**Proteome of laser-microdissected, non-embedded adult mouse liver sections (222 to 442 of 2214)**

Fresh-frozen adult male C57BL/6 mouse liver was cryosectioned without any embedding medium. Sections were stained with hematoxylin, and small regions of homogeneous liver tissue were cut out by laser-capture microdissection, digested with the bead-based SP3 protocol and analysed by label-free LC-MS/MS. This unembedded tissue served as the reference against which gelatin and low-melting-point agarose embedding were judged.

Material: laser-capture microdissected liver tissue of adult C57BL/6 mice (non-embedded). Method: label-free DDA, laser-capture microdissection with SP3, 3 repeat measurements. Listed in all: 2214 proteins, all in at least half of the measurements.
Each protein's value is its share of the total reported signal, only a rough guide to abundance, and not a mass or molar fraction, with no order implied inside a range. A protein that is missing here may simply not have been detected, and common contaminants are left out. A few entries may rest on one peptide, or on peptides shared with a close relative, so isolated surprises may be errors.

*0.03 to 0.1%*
  Aars1
  Abat
  Abcc2
  Acaa1b
  Acads
  Acat2
  Acsl5
  Actn4
  Actr3
  Agmat
  Agxt
  Akr1c13
  Akr1c21
  Aldh1a2
  Aldh7a1
  Aldoa
  Anp32c
  Anxa6
  Atp11c
  Atp1a1
  Atp1a2
  Atp2a2
  Atp5f1d
  Atp5me
  Atp5mf
  Atp5pb
  Bphl
  Bsg
  Btf3
  Ca3
  Canx
  Cbs
  Cct6a
  Cdh2
  Cenpv
  Ces1
  Ces1f
  Cfl1
  Chchd3
  Chdh
  Cisd1
  Col1a1
  Copa
  Copb2
  Cox6c
  Cpox
  Csad
  Cyb5b
  Cyc1
  Cyp1a2
  Cyp27a1
  Cyp2a12
  Cyp2a5
  Cyp2c54
  Cyp2f2
  Cyp3a13
  Cyp3a16
  Dbt
  Ddost
  Ddx5
  Decr1
  Decr2
  Dhrs1
  Dhrs4
  Dhx9
  Dld
  Dlst
  Dnaja1
  Dpp4
  Dpys
  Eci2
  Eif4a1
  Eif4g1
  Eif5a
  Eif5a2
  Entpd5
  Eprs1
  Esd
  Fabp1
  Fbp1
  Fdps
  Fdx1
  Fgb
  Fgg
  Fn1
  Ftl1
  Gapdhs
  Gbe1
  Gdi2
  Gldc
  Gls2
  Gpd1
  Gpi
  Gpt
  Gstz1
  Gys1
  Gys2
  Hacd3
  Hacl1
  Hal
  Hba
  Hdlbp
  Hgd
  Hibch
  Hmgb1
  Hmgcs1
  Hnrnpab
  Hnrnpc
  Hnrnpd
  Hnrnpk
  Hrg
  Hsd11b1
  Hsd17b10
  Hsdl2
  Hyou1
  Igkc
  Immt
  Kyat3
  Lactb
  Lap3
  Lgals9
  Lmna
  Lonp1
  Lrpprc
  Lrrc59
  Mccc1
  Mccc2
  Mpc2
  Mtarc1
  Mtch2
  Mtdh
  Mug1
  Ndrg2
  Ndufa9
  Ndufb3
  Ndufs1
  Ndufv1
  Nnt
  Npm1
  Ogdh
  Oplah
  Pa2g4
  Pabpc1
  Papss2
  Pcca
  Pecr
  Pgk1
  Pklr
  Ppib
  Psma6
  Psmb5
  Psmb6
  Psmc1
  Psmc6
  Psmd1
  Pura
  Pygb
  Pygm
  Rab1b
  Rab35
  Rab7a
  Rack1
  Rdh16
  Rdx
  Retsat
  Rpl10
  Rpl10a
  Rpl11
  Rpl18a
  Rpl21
  Rpl24
  Rpl27
  Rpl30
  Rpl35a
  Rpl5
  Rpl8
  Rpl9
  Rplp2
  Rpn2
  Rps13
  Rps16
  Rps20
  Rps25
  Rps27l
  Rps5
  Samm50
  Sec14l2
  Sec14l4
  Sec31a
  Sec61b
  Serbp1
  Serpina3k
  Shmt2
  Slc10a1
  Slco1b2
  Sod2
  Srsf1
  Stip1
  Sucla2
  Suclg1
  Sult1a1
  Suox
  Tgm2
  Tmem205
  Tmt1b
  Tst
  Tuba4a
  Tubb5
  Tufm
  Uba1
  Ugdh
  Ugp2
  Ugt2a3
  Ugt3a2
  Vars1
  Vdac2
  Vdac3
  Vtn
  Vwa8
  Ybx1
  Ywhaz